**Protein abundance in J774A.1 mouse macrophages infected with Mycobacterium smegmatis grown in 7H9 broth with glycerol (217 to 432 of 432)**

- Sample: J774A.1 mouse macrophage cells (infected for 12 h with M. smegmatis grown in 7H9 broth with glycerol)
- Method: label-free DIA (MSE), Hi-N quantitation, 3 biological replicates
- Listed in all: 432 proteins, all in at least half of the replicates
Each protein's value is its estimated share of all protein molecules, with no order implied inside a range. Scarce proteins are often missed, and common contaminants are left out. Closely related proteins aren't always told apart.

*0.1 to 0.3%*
Beta-actin-like protein 2 (Actbl2); Alcohol dehydrogenase class-3 (Adh5); Annexin A4 (Anxa4); ATP synthase peripheral stalk subunit F6, mitochondrial (Atp5pf); Cyclin-dependent kinase 1 (Cdk1/Cdk2/Cdk3); Centromere-associated protein E (Cenpe); Carbohydrate sulfotransferase 14 (Chst14); Putative lipid scramblase CLPTM1 (Clptm1); Coatomer subunit beta' (Copb2); Cathepsin Z (Ctsz); CTTNBP2 N-terminal-like protein (Cttnbp2nl); Cullin-5 (Cul5); ATP-dependent RNA helicase DHX15 (Dhx15); 116 kDa U5 small nuclear ribonucleoprotein component (Eftud2); Eukaryotic translation initiation factor 3 subunit A (Eif3a); Eukaryotic translation initiation factor 3 subunit D (Eif3d).
G-protein coupled receptor 84 (Gpr84); Protein ERGIC-53 (Lman1); DNA replication licensing factor MCM2 (Mcm2); Nascent polypeptide-associated complex subunit alpha, muscle-specific form (Naca); Nucleosome assembly protein 1-like 1 (Nap1l1); Nucleolar protein 56 (Nop56); Ubiquitin thioesterase OTUB1 (Otub1); Proliferating cell nuclear antigen (Pcna); Pre-mRNA-processing factor 19 (Prpf19); 26S proteasome regulatory subunit 7 (Psmc2); 26S proteasome regulatory subunit 6A (Psmc3); 26S proteasome regulatory subunit 6B (Psmc4); 26S proteasome regulatory subunit 8 (Psmc5); Receptor-type tyrosine-protein phosphatase C (Ptprc); Arginine--tRNA ligase, cytoplasmic (Rars1); Large ribosomal subunit protein uL16-like (Rpl10l).
Large ribosomal subunit protein uL15 (Rpl27a); Small ribosomal subunit protein uS19 (Rps15); Small ribosomal subunit protein uS9 (Rps16); Small ribosomal subunit protein eS19 (Rps19); Deoxynucleoside triphosphate triphosphohydrolase SAMHD1 (Samhd1); Vesicle-trafficking protein SEC22b (Sec22b); Serine hydroxymethyltransferase, mitochondrial (Shmt2); SAFB-like transcription modulator (Sltm); Serine/arginine-rich splicing factor 6 (Srsf6); Heterogeneous nuclear ribonucleoprotein Q (Syncrip); Transferrin receptor protein 1 (Tfrc); Mitochondrial import inner membrane translocase subunit TIM50 (Timm50); Poly [ADP-ribose] polymerase tankyrase-2 (Tnks2); 14-3-3 protein gamma (Ywhag); Zinc finger protein 516 (Znf516).

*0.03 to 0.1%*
Beta-alanine-activating enzyme (Aasdh); 3-ketoacyl-CoA thiolase A, peroxisomal (Acaa1a/Acaa1b); Actin, aortic smooth muscle (Acta2/Actg2/Actc1/…); Beta-centractin (Actr1b); Adenylosuccinate synthetase isozyme 2 (Adss2); Alkyldihydroxyacetonephosphate synthase, peroxisomal (Agps); Activator of 90 kDa heat shock protein ATPase homolog 1 (Ahsa1); Aldose reductase-related protein 2 (Akr1b8/Akr1b7).
Fructose-bisphosphate aldolase C (Aldoc); Angiomotin-like protein 2 (Amotl2); Annexin A6 (Anxa6); Annexin A7 (Anxa7); Autophagy-related protein 9A (Atg9a); ATP synthase F(1) complex subunit gamma, mitochondrial (Atp5f1c); V-type proton ATPase catalytic subunit A (Atp6v1a); V-type proton ATPase subunit B, brain isoform (Atp6v1b2/Atp6v1b1).
Phospholipid-transporting ATPase ID (Atp8b2); Bcl-2 homologous antagonist/killer (Bak1); Barrier-to-autointegration factor (Banf1); Brain acid soluble protein 1 (Basp1); Biliverdin reductase A (Blvra); Bromodomain and WD repeat-containing protein 1 (Brwd1); Calmodulin-1 (Calm1/Calm2/Calm3); Adenylyl cyclase-associated protein 1 (Cap1).
Coiled-coil domain-containing protein 171 (Ccdc171); Cell adhesion molecule CEACAM18 (Ceacam18); Centrosomal protein of 128 kDa (Cep128); Chloride channel CLIC-like protein 1 (Clcc1); Centriolin (Cntrl); Coatomer subunit alpha (Copa); Coronin-1C (Coro1c); Cold shock domain-containing protein E1 (Csde1).
ATP-dependent RNA helicase DDX1 (Ddx1); Probable ATP-dependent RNA helicase DDX17 (Ddx17); Dynein axonemal assembly factor 9 (Dnaaf9); DnaJ homolog subfamily A member 1 (Dnaja1); Cytoplasmic dynein 1 heavy chain 1 (Dync1h1); Elongation factor 1-alpha 2 (Eef1a2); EH domain-containing protein 1 (Ehd1); Eukaryotic translation initiation factor 2 subunit 2 (Eif2s2).
Eukaryotic translation initiation factor 2 subunit 3, Y-linked (Eif2s3y); Eukaryotic translation initiation factor 3 subunit B (Eif3b); Eukaryotic translation initiation factor 3 subunit C (Eif3c); Eukaryotic translation initiation factor 3 subunit I (Eif3i); Eukaryotic initiation factor 4A-II (Eif4a2); Eukaryotic initiation factor 4A-III (Eif4a3); Erlin-1 (Erlin1); Protein FAM135B (Fam135b).
Trifunctional purine biosynthetic protein adenosine-3 (Gart); GRIP and coiled-coil domain-containing protein 2 (Gcc2); Golgi apparatus protein 1 (Glg1); Predicted gene 6657 (Gm6657); H-2 class II histocompatibility antigen, I-A beta chain (H2-Eb1); E3 ubiquitin-protein ligase HERC2 (Herc2); Huntingtin-interacting protein 1-related protein (Hip1r); Hexokinase-2 (Hk2).
Heterogeneous nuclear ribonucleoprotein F (Hnrnpf); Heterogeneous nuclear ribonucleoprotein K (Hnrnpk); Heterogeneous nuclear ribonucleoprotein M (Hnrnpm); Heat shock 70 kDa protein 1B (Hspa1b/Hspa1a); Heat shock 70 kDa protein 1-like (Hspa1l); Heat shock-related 70 kDa protein 2 (Hspa2); Hypoxia up-regulated protein 1 (Hyou1); Isocitrate dehydrogenase (Idh3b).
Importin-5 (Ipo5); Integrin beta-2 (Itgb2); Kinesin-like protein KIF3C (Kif3c); Kinesin-like protein KIFC3 (Kifc3); DNA replication licensing factor MCM3 (Mcm3); DNA replication licensing factor MCM7 (Mcm7); Malate dehydrogenase, mitochondrial (Mdh2); Methionine aminopeptidase 2 (Metap2).
Multiple PDZ domain protein (Mpdz); mRNA turnover protein 4 homolog (Mrto4); Monofunctional C1-tetrahydrofolate synthase, mitochondrial (Mthfd1l); Microtubule-associated tumor suppressor candidate 2 homolog (Mtus2); Myosin-1 (Myh1/Myh4); Myosin_ heavy polypeptide 13_ skeletal muscle (Myh13); Myosin-3 (Myh3); Myosin-7 (Myh7/Myh6).
Myosin-8 (Myh8/Myh2); Nucleosome assembly protein 1-like 4 (Nap1l4); Nuclear receptor coactivator 7 (Ncoa7); Nuclear receptor corepressor 1 (Ncor1); Neurofilament medium polypeptide (Nefm); Notchless protein homolog 1 (Nle1); Nucleolar protein 8 (Nol8); Histone-lysine N-methyltransferase, H3 lysine-36 specific (Nsd1).
RNA cytosine C(5)-methyltransferase NSUN2 (Nsun2); Ornithine aminotransferase, mitochondrial (Oat); Profilin-1 (Pfn1); PH-interacting protein (Phip); Pleckstrin homology-like domain family B member 2 (Phldb2); Pyruvate kinase PKLR (Pklr); Cytosolic phospholipase A2 (Pla2g4a); NADPH--cytochrome P450 reductase (Por).
Serine/threonine-protein phosphatase 2A catalytic subunit alpha isoform (Ppp2ca); Serine/threonine-protein phosphatase 2A catalytic subunit beta isoform (Ppp2cb); 26S proteasome regulatory subunit 4 (Psmc1); 26S proteasome regulatory subunit 10B (Psmc6); 26S proteasome non-ATPase regulatory subunit 2 (Psmd2); Tyrosine-protein phosphatase non-receptor type 6 (Ptpn6); Ras-related protein Rap-1b (Rap1b); Protein RCC2 (Rcc2).
RNA-binding protein with serine-rich domain 1 (Rnps1); Small ribosomal subunit protein eS7 (Rps7); RuvB-like 1 (Ruvbl1); Scaffold attachment factor B2 (Safb2); Sorting and assembly machinery component 50 homolog (Samm50); Sodium channel protein type 2 subunit alpha (Scn2a); Succinate dehydrogenase [ubiquinone] flavoprotein subunit, mitochondrial (Sdha); Septin-2 (Septin2).
SERPINE1 mRNA-binding protein 1 (Serbp1); Histone-lysine N-methyltransferase SETD2 (Setd2); Sideroflexin-1 (Sfxn1); ADP/ATP translocase 1 (Slc25a4); Sodium-coupled neutral amino acid symporter 2 (Slc38a2); Sorbin and SH3 domain-containing protein 1 (Sorbs1); Spectrin beta chain (Sptbn4); Threonine--tRNA ligase 1, cytoplasmic (Tars1).
Methylcytosine dioxygenase TET1 (Tet1); Transportin-1 (Tnpo1); Translationally-controlled tumor protein (Tpt1); Heat shock protein 75 kDa, mitochondrial (Trap1); Triple functional domain protein (Trio); Tubulin alpha-1C chain (Tuba1c); Elongation factor Tu, mitochondrial (Tufm); Regulator of nonsense transcripts 1 (Upf1).
Vesicle-associated membrane protein-associated protein A (Vapa); Valine--tRNA ligase (Vars1); WD repeat- and FYVE domain-containing protein 4 (Wdfy4); 14-3-3 protein epsilon (Ywhae); Zinc finger and SCAN domain-containing protein 26 (Zscan26).

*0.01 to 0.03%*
Actin-related protein 3B (Actr3b); Aminoacyl tRNA synthase complex-interacting multifunctional protein 1 (Aimp1); Aldehyde dehydrogenase family 16 member A1 (Aldh16a1); Ankyrin repeat and sterile alpha motif domain-containing protein 1B (Anks1b); Actin-related protein 2/3 complex subunit 3 (Arpc3); Centrosomal protein of 112 kDa (Cep112); Cytochrome P450 4V2 (Cyp4v2); Ezrin (Ezr); Glutamine--fructose-6-phosphate aminotransferase [isomerizing] 1 (Gfpt1); Guanine nucleotide-binding protein G(i) subunit alpha-3 (Gnai3); Metabotropic glutamate receptor 8 (Grm8); H-2 class I histocompatibility antigen, D-D alpha chain (H2-D1); Heterogeneous nuclear ribonucleoproteins C1/C2 (Hnrnpc); Heterogeneous nuclear ribonucleoprotein R (Hnrnpr); L-lactate dehydrogenase C chain (Ldhc); Mitogen-activated protein kinase 3 (Mapk3); Melanoma inhibitory activity protein 2 (Mia2); Neurofilament light polypeptide (Nefl); Nuclear factor NF-kappa-B p105 subunit (Nfkb1); 2-oxoglutarate and iron-dependent oxygenase domain-containing protein 2 (Ogfod2); Partitioning defective 3 homolog (Pard3); DNA polymerase delta subunit 3 (Pold3); Small ribosomal subunit protein mS39 (Ptcd3); Rap1 GTPase-activating protein 1 (Rap1gap); Radixin (Rdx); Regulator of G-protein signaling 12 (Rgs12); Large ribosomal subunit protein eL36 (Rpl36); Small ribosomal subunit protein uS7 (Rps5).
S-phase kinase-associated protein 1 (Skp1); Transcription elongation factor, mitochondrial (Tefm); Tubulin beta-3 chain (Tubb3); WD repeat-containing protein 46 (Wdr46); MCG1556_ isoform CRA_b (Zfp407); Zinc finger protein 106 (Znf106).

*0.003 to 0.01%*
ATP-binding cassette sub-family F member 1 (Abcf1); Transcription factor 4 (Tcf4).